## Homo sapiens C16orf89 (UPF0764 protein C16orf89)

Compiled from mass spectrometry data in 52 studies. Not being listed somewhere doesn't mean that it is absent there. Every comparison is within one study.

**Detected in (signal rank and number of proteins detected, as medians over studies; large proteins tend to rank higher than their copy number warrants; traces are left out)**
cerebrospinal fluid: no. 280 of 780 (23 studies, middle half 240 to 360)
urine: no. 450 of 1500 (7 studies, 150 to 1200)
NT2-D1 cells: no. 1200 of 5000 (1 study)
bronchoalveolar lavage fluid: no. 830 of 2000 (3 studies, 680 to 2000)
amniotic fluid: no. 990 of 1800 (1 study)
thyroid gland: no. 1600 of 4100 (2 studies, 1500 to 1800)
sputum: no. 1200 of 1900 (2 studies, 990 to 1400)
meninges: no. 1600 of 3100 (1 study)
lung tumor: no. 2800 of 6800 (2 studies, 1200 to 4300)
pancreas: no. 3700 of 6200 (1 study)
lung: no. 4500 of 8800 (1 study)

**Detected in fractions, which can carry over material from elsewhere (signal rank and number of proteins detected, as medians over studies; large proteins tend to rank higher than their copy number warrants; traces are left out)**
cerebrospinal fluid, extracellular vesicles: no. 200 of 1300 (1 study)
cerebrospinal fluid, bead-enriched fraction: no. 220 of 880 (1 study)
urine, extracellular vesicles: no. 540 of 2700 (3 studies, 74 to 670)
cerebrospinal fluid, depleted of abundant proteins: no. 410 of 1400 (2 studies, 210 to 610)

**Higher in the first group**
about 31-33 weeks vs about 20 weeks of gestation, in albumin-depleted amniotic fluid from pregnant women: 2.1× (n=7)
about 31-33 weeks vs about 26 weeks of gestation, in albumin-depleted amniotic fluid from pregnant women: 1.5× (n=7)

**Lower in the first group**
1% blood spike-in vs no blood, in cerebrospinal fluid from human donors: 3.1× (n=4)
subarachnoid hemorrhage vs control, in cerebrospinal fluid from human patients: 1.9× (n=4)
squamous cell carcinoma vs adenocarcinoma, in early-stage non-small cell lung cancer tumours: 2.1× (n=32)
large cell carcinoma vs adenocarcinoma, in early-stage non-small cell lung cancer tumours: 2.1× (n=22)
large cell neuroendocrine carcinoma vs adenocarcinoma, in early-stage non-small cell lung cancer tumours: 2.2× (n=10)
10 µM TBBPA vs DMSO (8 days), in in vitro differentiated human SGBS adipocytes: quantified only in DMSO 8 days (n=4)
CKD stage 3 vs healthy controls, in urine of adult people: 4× (n=6)